== aroK (Shikimate kinase) in Streptomyces coelicolor [Q9KXQ5] ==

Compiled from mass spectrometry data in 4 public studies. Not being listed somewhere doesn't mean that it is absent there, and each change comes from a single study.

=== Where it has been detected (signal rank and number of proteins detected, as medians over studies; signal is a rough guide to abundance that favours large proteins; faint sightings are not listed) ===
* cultured cells	rank 1000 of 1700 (3 studies, 810 to 1200)

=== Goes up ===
* strain 2H1I vs wild type — Streptomyces coelicolor colonies grown on SFM agar — 2.2× (n=3)
* strain 8H1B vs wild type — Streptomyces coelicolor colonies grown on SFM agar — 1.6× (n=3)
* strain 9H1A vs wild type — Streptomyces coelicolor colonies grown on SFM agar — 2× (n=3)
* strain 9H1B vs wild type — Streptomyces coelicolor colonies grown on SFM agar — 1.8× (n=3)